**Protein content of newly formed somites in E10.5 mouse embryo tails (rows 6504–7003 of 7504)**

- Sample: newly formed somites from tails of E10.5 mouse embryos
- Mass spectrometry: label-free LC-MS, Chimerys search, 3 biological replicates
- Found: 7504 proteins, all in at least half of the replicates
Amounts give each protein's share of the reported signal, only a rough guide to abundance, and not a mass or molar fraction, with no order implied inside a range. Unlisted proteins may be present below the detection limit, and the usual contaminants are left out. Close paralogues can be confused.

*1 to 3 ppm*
- Abat
- Abcb1b
- Acbd5
- Acp5
- Acy3
- Adat3
- Aggf1
- Alas2
- Alg9
- Als2
- Ankrd27
- Ankrd46
- Ap1m2
- Aph1a
- Aplf
- Arhgap29
- Arhgef16
- Arl10
- Asb3
- Atf7
- Atn1
- Atp13a3
- Atp8a1
- Atrip
- B4galt7
- B9d2
- Bad
- Bin2
- Bloc1s3
- Bmi1
- Bmp7
- Bmpr1a
- Bmpr2
- Btbd9
- C2cd5
- Camk2d
- Cant1
- Casd1
- Cbfa2t2
- Cby1
- Ccnd2
- Cd44
- Cdc42ep5
- Cdk10
- Cdpf1
- Cdx4
- Cenatac
- Cep63
- Cept1
- Cercam
- Cers2
- Chpf
- Cisd3
- Cldn4
- Cldn6
- Cldn9
- Clk1
- Cln8
- Clu
- Cntfr
- Cntrob
- Cobll1
- Col26a1
- Cop1
- Cox11
- Cox16
- Crym
- Cyp26a1
- D030056L22Rik
- D3Ertd751e
- Daam2
- Dapk1
- Dclk1
- Dcxr
- Ddx25
- Decr2
- Degs1
- Dennd5a
- Dipk2a
- Dmgdh
- Dmrt2
- Dnlz
- Dtx2
- Dtx3
- Dusp11
- Dusp28
- Dync2i2
- Ehd3
- Elovl1
- Elovl5
- Eme1
- Ephb3
- Evx1
- Ext1
- F8a
- Fam117a
- Fat4
- Fbxl15
- Fer
- Fkbp7
- Foxb1
- Frs2
- Fzd10
- Gabarapl1
- Galns
- Galnt4
- Gbx2
- Gemin8
- Gen1
- Ggcx
- Ggnbp2
- Gm11639
- Gm2a
- Grhl2
- Gstm7
- Gtf2a1
- Gtf2ird1
- Gtpbp2
- Gtpbp8
- Gzf1
- H2-K1
- Haghl
- Hapln3
- Hlcs
- Hoxb13
- Hoxc11
- Hoxd10
- Hoxd9
- Hus1
- Ifrd1
- Ighm
- Ighmbp2
- Ikzf1
- Ilvbl
- Inpp5a
- Ireb2
- Itga8
- Itprip
- Jund
- Kat2a
- Katnal1
- Kbtbd7
- Kctd9
- Kdsr
- Kidins220
- Kif18b
- Kif21a
- Klc3
- Klf12
- Klf13
- Klhdc3
- Klhl42
- Laptm4a
- Lins1
- Lipe
- Lipt2
- Lpar2
- Lpl
- Lrr1
- Lrrc1
- Lrrc42
- Lrrcc1
- Lyn
- Madd
- Map4k3
- Mapkapk5
- Mapkbp1
- Med26
- Megf8
- Meox2
- Mgmt
- Micu1
- Mid1
- Mindy1
- Mis18a
- Mis18bp1
- mKIAA1042
- mKIAA1402
- Mmrn2
- Mnt
- Mrnip
- Mrpl34
- Msl2
- Msl3
- Mterf3
- Mtfr1
- Mtg1
- Mthfsl
- Mtif3
- Mtrr
- Mutyh
- Myo1d
- Mzt1
- N4bp2l2
- Narf
- Nat9
- Nckipsd
- Ncoa4
- Ndst1
- Nfatc2
- Nfatc3
- Nfkb2
- Nhlrc3
- Nhsl1
- Nid2
- Notch3
- Npat
- Nphp1
- Nprl3
- Nudt12
- Oaf
- P3h2
- Pabir1
- Pacc1
- Pax1
- Pcmtd2
- Pdcd7
- Pex10
- Pgap1
- Pgs1
- Phf12
- Phf20l1
- Phf21a
- Phka1
- Phlda3
- Phospho2
- Phyh
- Pik3c2b
- Pik3cb
- Pip5k1a
- Pja1
- Plcd1
- Plcl2
- Pop7
- Ppm1d
- Ppp1r14a
- Ppp1r35
- Prkg1
- Prl2c3
- Ptpre
- Q3TTL0 (Uncharacterized protein C3orf38 homolog)
- Q91WE4 (UPF0729 protein C18orf32 homolog)
- Q9CRW3 (UPF0538 protein C2orf76 homolog)
- Qsox1
- Rab33b
- Rab40c
- Rab4b
- Rap2a
- Rarg
- Rdh10
- Rdh14
- Renbp
- Rest
- Retreg2
- Rfwd3
- Rfxap
- Rgp1
- Rhbdd3
- Rin2
- Rlim
- Rmi2
- Rnd3
- Rnf138
- Rnf41
- Rnf5
- Rpgr
- S100g
- Sac3d1
- Sc5d
- Scara3
- Schip1
- Scyl3
- Sec22a
- Secisbp2
- Sema4d
- Sfmbt1
- Sfrp1
- Sft2d3
- Sfxn2
- Sgk3
- Sgtb
- Sh3bp5l
- Sipa1l1
- Sirpa
- Six5
- Slc25a25
- Slc25a31
- Slc25a37
- Slc29a1
- Slc30a5
- Smad2
- Smim8
- Snapc3
- Snx8
- Sos2
- Spink1
- Ssh1
- Sumf1
- Suox
- Supt20
- Syk
- Tada2b
- Taf1a
- Taf8
- Tbc1d22b
- Tbc1d23
- Tbc1d9
- Tbrg1
- Tbx3
- Tenm3
- Thap4
- Ticrr
- Tinagl1
- Tmem160
- Tmem164
- Tmem181b-ps
- Tmem242
- Tmem97
- Tmlhe
- Tnrc6c
- Traip
- Trim62
- Tspan9
- Ttc7b
- Tvp23b
- Txnip
- Txnl4b
- Tyro3
- Ube2j2
- Ubtd2
- Ugcg
- Uimc1
- Upf3a
- Usp30
- Usp54
- Uvrag
- Vangl1
- Vgll4
- Vti1a
- Wdfy1
- Wdr24
- Wnt3
- Xylb
- Yae1d1
- Yif1a
- Yipf6
- Zbtb9
- Zfand2b
- Zfp41
- Zfp646
- Zfp664
- Zfp930
- Zfta
- Zftraf1
- Zfyve19
- Zgrf1
- Zic5
- Znf618
- Znf800
- Zranb3
- Zswim9

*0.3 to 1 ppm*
- Acad12
- Apcdd1
- Arhgef39
- Armcx1
- Asnsd1
- Asxl1
- Asxl3
- Atp9a
- Atxn7l3
- Bcl2
- Bgn
- Bltp3b
- Btg1
- Castor2
- Cd248
- Cd38
- Cd47
- Cenps
- Cep120
- Cep290
- Cinp
- Cldnd1
- Clk4
- Cln5
- COA4
- Cpped1
- Crppa
- Cstpp1
- D17H6S56E-5
- Dennd1a
- Depdc5
- Dpf1
- Dpf3
- Dstyk
- E2f3
- Eapp
- Efnb3
- Ehhadh
- Enpp3
- Ercc6
- Erg
- Ets1
- Fam8a1
- Fem1aa
- Fez2
- Fgd4
- Fgfr1op2
- Galnt16
- Gba2
- Gdap2
- Glrx2
- Gna12
- Golga1
- Gpatch2
- Gskip
- Hacd2
- Hmgl6
- Homez
- Id3
- Ift20
- Ift70b
- Ikzf5
- Ints6l
- Itga9
- Jak2
- Kat6a
- Kbtbd8
- Lrig3
- Lrrc49
- Lysmd2
- Maff
- Man2a2
- Maob
- Mapk11
- Marchf6
- Mbnl3
- Mcee
- Mcm9
- Mettl5
- Mfap4
- Miga1
- Mmab
- Mthfsd
- Mus81
- Ncald
- Net1
- Ngly1
- Nr2c2ap
- Nudt7
- Ogg1
- Oscp1
- Paip2b
- Pdp1
- Pet100
- Pex26
- Pik3ap1
- Pnpla6
- Prdm15
- Q8BGC1 (UPF0489 protein C5orf22 homolog)
- Q9D9H8 (Mitochondrial protein C2orf69 homolog)
- Rab11fip3
- Rgl3
- Rhbdd2
- Rnf34
- Rpgrip1l
- Scai
- Scml2
- Senp2
- Serpinb1a
- Slc9a8
- Spag1
- Sppl3
- Sptbn4
- Stard3nl
- Stk16
- Sugp2
- Tcea3
- Tceal8
- Tfdp2
- Tm7sf2
- Tmem147
- Traf4
- Traf7
- Trappc10
- Trim11
- Trmt44
- Trp53rka
- Tspan3
- Tspyl1
- Ttc19
- Usp45
- Vma21
- Wipi1
- Wtip
- Xylt2
- Zbed4
- Zc3h3
- Zfp60
- Znf652